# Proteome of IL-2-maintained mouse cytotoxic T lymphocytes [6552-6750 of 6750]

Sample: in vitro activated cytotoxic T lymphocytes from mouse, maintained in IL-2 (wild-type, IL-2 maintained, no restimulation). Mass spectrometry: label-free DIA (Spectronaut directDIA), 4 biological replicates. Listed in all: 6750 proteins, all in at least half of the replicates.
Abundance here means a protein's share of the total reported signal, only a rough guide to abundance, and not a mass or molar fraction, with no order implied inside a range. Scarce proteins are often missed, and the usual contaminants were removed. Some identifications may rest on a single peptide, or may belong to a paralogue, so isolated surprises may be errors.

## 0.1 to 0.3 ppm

| symbol | name |
| --- | --- |
| Agpat2 | 1-acyl-sn-glycerol-3-phosphate acyltransferase beta |
| Akr1b7 | Aldo-keto reductase family 1 member B7 |
| Aktip | AKT-interacting protein |
| Alkbh2 | DNA oxidative demethylase ALKBH2 |
| Ap3m2 | AP-3 complex subunit mu-2 |
| Asap1 | Arf-GAP with SH3 domain, ANK repeat and PH domain-containing protein 1 |
| Atn1 | Atrophin-1 |
| Atp8a1 | Phospholipid-transporting ATPase IA |
| Bora | Protein aurora borealis |
| Btbd1 | BTB/POZ domain-containing protein 1 |
| Ccdc82 | Coiled-coil domain-containing protein 82 |
| Cd72 | B-cell differentiation antigen CD72 |
| Cdkn2a | Tumor suppressor ARF |
| Cenpn | Centromere protein N |
| Cenpo | Centromere protein O |
| Cep57 | Centrosomal protein of 57 kDa |
| Cers6 | Ceramide synthase 6 |
| Coa5 | Cytochrome c oxidase assembly factor 5 |
| Cpap | Centrosomal P4.1-associated protein |
| Creld1 | Protein disulfide isomerase Creld1 |
| Ddit4 | DNA damage-inducible transcript 4 protein |
| Dhx32 | Putative pre-mRNA-splicing factor ATP-dependent RNA helicase DHX32 |
| E2f3 | Transcription factor E2F3 |
| Echdc2 | Enoyl-CoA hydratase domain-containing protein 2, mitochondrial |
| Epha2 | Ephrin type-A receptor 2 |
| Ercc5 | DNA excision repair protein ERCC-5 |
| Ermn | Ermin |
| F13b | Coagulation factor XIII B chain |
| Farp1 | FERM, ARHGEF and pleckstrin domain-containing protein 1 |
| Fbxl6 | F-box/LRR-repeat protein 6 |
| Fignl1 | Fidgetin-like protein 1 |
| Filip1l | Filamin A-interacting protein 1-like |
| Flcn | Folliculin |
| Gatc | Glutamyl-tRNA(Gln) amidotransferase subunit C, mitochondrial |
| Gstm5 | Glutathione S-transferase Mu 5 |
| Gtpbp10 | GTP-binding protein 10 |
| Gtpbp8 | GTP-binding protein 8 |
| H2bc3 | Histone H2B type 1-B |
| Herc3 | Hect domain and RLD 3 |
| Hps1 | BLOC-3 complex member HPS1 |
| Idnk | Probable gluconokinase |
| Igf2 | Insulin-like growth factor 2 |
| Itga3 | Integrin alpha-3 |
| Lbh | Protein LBH |
| Ldaf1 | Lipid droplet assembly factor 1 |
| Leprot | Leptin receptor gene-related protein |
| Lysmd2 | LysM and putative peptidoglycan-binding domain-containing protein 2 |
| Map2k5 | Dual specificity mitogen-activated protein kinase kinase 5 |
| Mboat2 | Membrane-bound glycerophospholipid O-acyltransferase 2 |
| Mcee | Methylmalonyl-CoA epimerase, mitochondrial |
| Med29 | Mediator of RNA polymerase II transcription subunit 29 |
| Mpp2 | MAGUK p55 subfamily member 2 |
| Ncf2 | Neutrophil cytosol factor 2 |
| Palm | Paralemmin-1 |
| Parp16 | Protein mono-ADP-ribosyltransferase PARP16 |
| Patz1 | POZ (BTB) and AT hook-containing zinc finger 1 |
| Pear1 | Platelet endothelial aggregation receptor 1 |
| Pof1b | Protein POF1B |
| Ppp1r13l | RelA-associated inhibitor |
| Ptbp2 | Polypyrimidine tract-binding protein 2 |
| Pxmp4 | Peroxisomal membrane protein 4 |
| R3hdm2 | R3H domain-containing protein 2 |
| Rad51c | DNA repair protein RAD51 homolog 3 |
| Ric1 | Guanine nucleotide exchange factor subunit RIC1 |
| Rinl | Ras and Rab interactor-like protein |
| Rmnd1 | Required for meiotic nuclear division protein 1 homolog |
| Rtel1 | Regulator of telomere elongation helicase 1 |
| Samd4b | Protein Smaug homolog 2 |
| Scoc | Short coiled-coil protein |
| Sirt4 | NAD-dependent protein lipoamidase sirtuin-4, mitochondrial |
| Slc16a10 | Monocarboxylate transporter 10 |
| Slc25a42 | Mitochondrial coenzyme A transporter SLC25A42 |
| Slc38a7 | Sodium-coupled neutral amino acid transporter 7 |
| Slc4a2 | Anion exchange protein 2 |
| Smim11 | Small integral membrane protein 11 |
| Spint2 | Kunitz-type protease inhibitor 2 |
| Tagap | T-cell activation Rho GTPase-activating protein |
| Tanc2 | Protein TANC2 |
| Tcf3 | Transcription factor E2-alpha |
| Tigd2 | Tigger transposable element-derived protein 2 |
| Tmem175 | Endosomal/lysosomal proton channel TMEM175 |
| Tmem35b | Transmembrane protein 35B |
| Tnfrsf22 | Tumor necrosis factor receptor superfamily member 22 |
| Tom1l2 | TOM1-like protein 2 |
| Traf4 | TNF receptor-associated factor 4 |
| Trim11 | E3 ubiquitin-protein ligase TRIM11 |
| Trim41 | E3 ubiquitin-protein ligase TRIM41 |
| Tspyl1 | Testis-specific Y-encoded-like protein 1 |
| Ttc17 | Tetratricopeptide repeat protein 17 |
| Ube2j2 | Ubiquitin-conjugating enzyme E2 J2 |
| Ugt1a2/Ugt1a9/Ugt1a1/… | UDP-glucuronosyltransferase 1-2 |
| Unkl | Putative E3 ubiquitin-protein ligase UNKL |
| Utp14b | U3 small nucleolar RNA-associated protein 14 homolog B |
| Xpr1 | Solute carrier family 53 member 1 |
| Zdhhc15 | Palmitoyltransferase ZDHHC15 |
| Zkscan3 | Zinc finger protein with KRAB and SCAN domains 3 |
| Znf319 | Zinc finger protein 319 |
| Znf354c | Zinc finger protein 354C |

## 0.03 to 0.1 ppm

| symbol | protein name |
| --- | --- |
| Ankrd11 | Ankyrin repeat domain-containing protein 11 |
| Ankrd49 | Ankyrin repeat domain-containing protein 49 |
| Anxa8 | Annexin A8 |
| Arf2 | ADP-ribosylation factor 2 |
| Arhgef40 | Rho guanine nucleotide exchange factor 40 |
| Armcx4 | Armadillo repeat containing, X-linked 4 |
| Atp5mc2/Atp5mc3/Atp5mc1 | ATP synthase F(0) complex subunit C2, mitochondrial |
| Bcdin3d | RNA 5'-monophosphate methyltransferase |
| Bst1 | ADP-ribosyl cyclase/cyclic ADP-ribose hydrolase 2 |
| Cbx2 | Chromobox protein homolog 2 |
| Ccl3 | C-C motif chemokine 3 |
| Ccn3 | CCN family member 3 |
| Cebpg | CCAAT/enhancer-binding protein gamma |
| Chst11 | Carbohydrate sulfotransferase 11 |
| Clk4 | Dual specificity protein kinase CLK4 |
| Col6a3 | Collagen, type VI, alpha 3 |
| Dctd | Deoxycytidylate deaminase |
| Fbxl18 | F-box and leucine-rich repeat protein 18 |
| Foxj3 | Forkhead box protein J3 |
| Gab2 | GRB2-associated-binding protein 2 |
| Gas2l3 | GAS2-like protein 3 |
| Gsdma2/Gsdma3/Gsdma | Gasdermin-A2 |
| Gstt1 | Glutathione S-transferase theta-1 |
| Gtpbp6 | Putative GTP-binding protein 6 |
| Haghl | Hydroxyacylglutathione hydrolase-like protein |
| Herpud2 | Homocysteine-responsive endoplasmic reticulum-resident ubiquitin-like domain member 2 protein |
| Hmg20b | SWI/SNF-related matrix-associated actin-dependent regulator of chromatin subfamily E member 1-related |
| Icoslg | ICOS ligand |
| Ifi203 | Interferon-activable protein 203 |
| Inip | SOSS complex subunit C |
| Inpp5k | Inositol polyphosphate 5-phosphatase K |
| Irs2 | Insulin receptor substrate 2 |
| Isoc2b | Isochorismatase domain-containing protein 2B |
| Kdelr1 | ER lumen protein-retaining receptor 1 |
| Limk1 | LIM domain kinase 1 |
| Lrp10 | Low-density lipoprotein receptor-related protein 10 |
| Ltb | Lymphotoxin-beta |
| Mgme1 | Mitochondrial genome maintenance exonuclease 1 |
| Mindy1 | Ubiquitin carboxyl-terminal hydrolase MINDY-1 |
| Mvb12b | Multivesicular body subunit 12B |
| N4bp2l1 | NEDD4-binding protein 2-like 1 |
| Neil2 | Endonuclease 8-like 2 |
| P06330 | Ig heavy chain V region AC38 205.12 |
| Paip2 | Polyadenylate-binding protein-interacting protein 2 |
| Pdss1 | All trans-polyprenyl-diphosphate synthase PDSS1 |
| Phf12 | PHD finger protein 12 |
| Pibf1 | Progesterone immunomodulatory binding factor 1 |
| Pknox1 | Homeobox protein PKNOX1 |
| Polr3h | DNA-directed RNA polymerase III subunit RPC8 |
| Pomk | Protein O-mannose kinase |
| Ppp1r16b | Protein phosphatase 1 regulatory inhibitor subunit 16B |
| Prkd3 | Serine/threonine-protein kinase D3 |
| Renbp | N-acylglucosamine 2-epimerase |
| Rexo5 | RNA exonuclease 5 |
| Rft1 | Man(5)GlcNAc(2)-PP-dolichol translocation protein RFT1 |
| Rgl2 | Ral guanine nucleotide dissociation stimulator-like 2 |
| Rreb1 | Ras-responsive element-binding protein 1 |
| Sac3d1 | SAC3 domain-containing protein 1 |
| Sdhaf1 | Succinate dehydrogenase assembly factor 1, mitochondrial |
| Setdb2 | Histone-lysine N-methyltransferase SETDB2 |
| Sh2d5 | SH2 domain-containing protein 5 |
| Slc9a6 | Sodium/hydrogen exchanger 6 |
| Spin4 | Spindlin-4 |
| Sys1 | Protein SYS1 homolog |
| Talpid3 | Protein TALPID3 |
| Tent5a | Terminal nucleotidyltransferase 5A |
| Tnfsf9 | Tumor necrosis factor ligand superfamily member 9 |
| Ubn1 | Ubinuclein-1 |
| Zhx1 | Zinc fingers and homeoboxes protein 1 |
| Zscan21 | Zinc finger and SCAN domain-containing protein 21 |

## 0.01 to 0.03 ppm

| symbol | name |
| --- | --- |
| Acsl6 | Long-chain-fatty-acid--CoA ligase 6 |
| Cramp1 | Protein cramped-like |
| Dgkd | Diacylglycerol kinase delta |
| Fuom | Fucose mutarotase |
| Hyi | Putative hydroxypyruvate isomerase |
| Malsu1 | Mitochondrial assembly of ribosomal large subunit protein 1 |
| Nr4a2 | Nuclear receptor subfamily 4 group A member 2 |
| Pde4dip | Myomegalin |
| Plcd1 | 1-phosphatidylinositol 4,5-bisphosphate phosphodiesterase delta-1 |
| Sestd1 | SEC14 domain and spectrin repeat-containing protein 1 |
| Smim26 | Gene model 561, (NCBI) |
| Ss18l2 | SS18-like protein 2 |
| St6galnac2 | Alpha-N-acetylgalactosaminide alpha-2,6-sialyltransferase 2 |
| Tnrc6c | Trinucleotide repeat-containing gene 6C protein |
| Ulk1 | Serine/threonine-protein kinase ULK1 |
| Xcl1 | Lymphotactin |
| Zbtb17 | Zinc finger and BTB domain-containing protein 17 |
| Zbtb7b | Zinc finger and BTB domain-containing protein 7B |
| Zkscan1 | Zinc finger protein with KRAB and SCAN domains 1 |
| Znf260/Znf146 | Zinc finger protein 260 |
| Znf526 | Zinc finger protein 526 |

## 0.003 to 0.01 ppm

| symbol | name |
| --- | --- |
| Cd80 | T-lymphocyte activation antigen CD80 |
| Cenpx | Centromere protein X |
| Egr2 | E3 SUMO-protein ligase EGR2 |
| Egr3 | Early growth response protein 3 |
| Med21 | Mediator of RNA polymerase II transcription subunit 21 |
| Mrtfb | Myocardin-related transcription factor B |
| P2ry14 | P2Y purinoceptor 14 |
| Smox | Spermine oxidase |
| Tnfrsf11b | Tumor necrosis factor receptor superfamily member 11B |
| Tnfsf14 | Tumor necrosis factor ligand superfamily member 14 |